# Canis lupus SLC25A5 Solute carrier family 25 member 5

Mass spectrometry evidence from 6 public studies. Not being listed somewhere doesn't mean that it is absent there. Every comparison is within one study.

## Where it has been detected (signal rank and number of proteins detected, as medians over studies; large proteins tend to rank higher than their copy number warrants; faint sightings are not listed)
- MDCK cells (Canis lupus familiaris with Influenza A virus); no. 89 of 1300 (1 study)
- SI-6 cells (Canis lupus familiaris with Influenza A virus); no. 92 of 1300 (1 study)
- mammary tumor; no. 230 of 2000 (1 study)
- endothelial colony-forming cells; no. 1500 of 7200 (1 study)

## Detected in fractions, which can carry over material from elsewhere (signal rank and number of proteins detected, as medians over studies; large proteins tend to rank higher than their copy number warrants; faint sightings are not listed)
- jejunum, mucus; no. 77 of 3500 (1 study)
- ileum, mucus; no. 93 of 3100 (1 study)
- distal colon, mucus; no. 100 of 3600 (1 study)
- proximal colon, mucus; no. 110 of 3200 (1 study)
- cecum, mucus; no. 100 of 2700 (1 study)
- duodenum, mucus; no. 130 of 3300 (1 study)
- dog uterine stromal cells, extracellular vesicles; no. 500 of 2200 (1 study)

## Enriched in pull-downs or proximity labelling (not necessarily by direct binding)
- claudin 1 pull-down vs GFP alone [anti-GFP pull-downs from MDCK-C7 cells expressing tagged human claudins or GFP]: 2.5-fold (n=4)
- claudin 10b pull-down vs GFP alone [anti-GFP pull-downs from MDCK-C7 cells expressing tagged human claudins or GFP]: 5.4-fold (n=4)
- claudin 12 pull-down vs GFP alone [anti-GFP pull-downs from MDCK-C7 cells expressing tagged human claudins or GFP]: 3.3-fold (n=4)
- claudin 14 pull-down vs GFP alone [anti-GFP pull-downs from MDCK-C7 cells expressing tagged human claudins or GFP]: 2.5-fold (n=4); this study has 7 more such comparisons